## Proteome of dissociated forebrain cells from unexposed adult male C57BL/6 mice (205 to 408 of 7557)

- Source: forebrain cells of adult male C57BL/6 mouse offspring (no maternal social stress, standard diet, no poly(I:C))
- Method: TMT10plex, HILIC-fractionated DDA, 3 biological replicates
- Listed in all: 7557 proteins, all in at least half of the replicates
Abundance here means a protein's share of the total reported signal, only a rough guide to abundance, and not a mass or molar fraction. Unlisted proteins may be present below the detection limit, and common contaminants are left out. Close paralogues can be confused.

rank	symbol	share (%)
205	Pc	0.076
206	Tns1	0.076
207	Lamb2	0.076
208	Acsf2	0.076
209	Atp5pb	0.075
210	Syn1	0.075
211	Acsl6	0.075
212	Sdhb	0.075
213	Tfrc	0.075
214	Phgdh	0.074
215	Myo1d	0.074
216	Ktn1	0.074
217	Acly	0.073
218	Lrpprc	0.073
219	Myo5a	0.073
220	Atp5po	0.073
221	H1-0	0.073
222	Copa	0.073
223	Hba	0.073
224	Vps35	0.073
225	Pdia6	0.072
226	Sdha	0.072
227	Psap	0.072
228	Tpi1	0.072
229	Psip1	0.072
230	Fh	0.072
231	Sod2	0.072
232	Smc1a	0.072
233	Map6	0.071
234	Mthfd1	0.071
235	Uggt1	0.071
236	Acat1	0.071
237	Dhx9	0.071
238	Hdlbp	0.071
239	Cct3	0.07
240	Eef1g	0.07
241	Ywhaq	0.07
242	Calm3/Calm2/Calm1	0.07
243	Epb41l3	0.07
244	Krt18	0.069
245	Etfb	0.069
246	Ugp2	0.069
247	Stx1b	0.069
248	Gnas	0.068
249	Hsph1	0.068
250	Hnrnpab	0.068
251	Hspa2	0.068
252	Slc25a4	0.068
253	Syt1	0.068
254	Rps9	0.067
255	Nme2	0.067
256	Suclg2	0.067
257	Rtn4	0.067
258	Oxct1	0.067
259	Acadm	0.067
260	Slc25a12	0.067
261	Set	0.066
262	Rbmxl1	0.066
263	Slc2a1	0.066
264	Cav1	0.066
265	Dctn1	0.066
266	Eftud2	0.066
267	Dld	0.066
268	Rpl4	0.066
269	Prxl2a	0.066
270	Itga1	0.065
271	Ppib	0.065
272	Letm1	0.065
273	Idh1	0.065
274	Etfa	0.065
275	Hspa4l	0.065
276	Ssb	0.064
277	Ca4	0.064
278	Usp5	0.064
279	Tgm2	0.064
280	Pls3	0.064
281	Smc3	0.064
282	Synm	0.064
283	Hnrnpm	0.064
284	Nampt	0.064
285	Rpl7a	0.064
286	Sorbs2	0.064
287	Cct2	0.063
288	Aldh4a1	0.063
289	Ap2m1	0.063
290	Golgb1	0.063
291	Rab11b	0.063
292	Gsta4	0.063
293	Rpl3	0.062
294	Srsf1	0.062
295	Idh3a	0.062
296	Rplp0	0.062
297	Vdac2	0.062
298	Tufm	0.062
299	Kpnb1	0.062
300	Tpm2	0.062
301	Adh5	0.061
302	Dnm1l	0.061
303	Uso1	0.061
304	Ppid	0.061
305	Pabpc1	0.06
306	Pgam1	0.06
307	Rpl7	0.06
308	Hsd17b4	0.06
309	Maoa	0.06
310	Acaa2	0.06
311	Pcca	0.06
312	Thrap3	0.06
313	Cyfip1	0.06
314	Rtn1	0.059
315	Aldh5a1	0.059
316	Ahcyl1	0.059
317	Pura	0.059
318	Ddah1	0.059
319	Ndufs3	0.059
320	Chd4	0.059
321	Pfn1	0.059
322	Lrp1	0.058
323	Lcp1	0.058
324	Crip2	0.058
325	Nes	0.058
326	Sfxn5	0.058
327	Omp	0.058
328	Sf3b3	0.058
329	Sf3b1	0.058
330	Prdx2	0.058
331	Tpm4	0.057
332	Ckap5	0.057
333	Rab6a	0.057
334	Myef2	0.057
335	Ndufv1	0.057
336	Ganab	0.057
337	Camk2b	0.057
338	Tln2	0.057
339	Maob	0.057
340	Ak3	0.056
341	Matr3	0.056
342	Mapt	0.056
343	Esyt1	0.056
344	Myof	0.056
345	H2aj	0.056
346	Hyou1	0.056
347	Eif4a3	0.056
348	Dlat	0.056
349	Ehd1	0.056
350	Ndufa4	0.056
351	Fscn1	0.056
352	Gcn1	0.055
353	Acadvl	0.055
354	Akr1b1	0.055
355	Rpl6	0.055
356	Ddx3y	0.055
357	Copb2	0.055
358	Rpn2	0.055
359	Phb2	0.055
360	Clasp2	0.055
361	Rab14	0.054
362	Pebp1	0.054
363	Mmut	0.054
364	Psmd1	0.054
365	Coro1a	0.054
366	Eno2	0.054
367	Slc6a11	0.054
368	Sf3a1	0.054
369	Uqcrc1	0.054
370	Myo1c	0.054
371	Ddx39b	0.054
372	Hspe1	0.054
373	Rps8	0.053
374	Abat	0.053
375	Sec31a	0.053
376	Slc16a1	0.053
377	Aifm1	0.053
378	Syne2	0.053
379	Pds5b	0.053
380	Ahcy	0.053
381	Vat1l	0.053
382	Cct6a	0.053
383	Gtf2i	0.053
384	Serpinh1	0.053
385	Cct5	0.053
386	Acad9	0.052
387	Agl	0.052
388	Dnm2	0.052
389	Acot1	0.052
390	Syncrip	0.052
391	Hnrnpul1	0.052
392	Cndp2	0.052
393	Aars1	0.052
394	Dstn	0.052
395	Nckap1	0.052
396	Arpc2	0.052
397	Hnrnph1	0.052
398	Raly	0.052
399	Arhgdia	0.052
400	Ilf3	0.051
401	Syn2	0.051
402	Ywhah	0.051
403	Slc25a11	0.051
404	Ubr4	0.051
405	Glod4	0.051
406	Ddx1	0.051
407	Gdi1	0.051
408	Rps3	0.051